Title: PP_4942 – GNAT family N-acetyltransferase, Pseudomonas putida [Q88D85]

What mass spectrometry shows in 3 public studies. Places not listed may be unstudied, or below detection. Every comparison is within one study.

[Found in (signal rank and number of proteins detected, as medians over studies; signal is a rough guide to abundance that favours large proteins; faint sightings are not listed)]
- cultured cells [no. 1900 of 3700 (1 study)]

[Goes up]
- p-coumarate added to D-alanine and L-malate vs D-alanine and L-malate alone, in engineered Pseudomonas putida KT2440 strain grown in M9 minimal medium: 2.3-fold (n=3)

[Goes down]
- evolved strain LSM1 vs parental strain JE3692, both in high sugar mixture medium, in cells of engineered Pseudomonas putida KT2440 strains: 7-fold (n=4)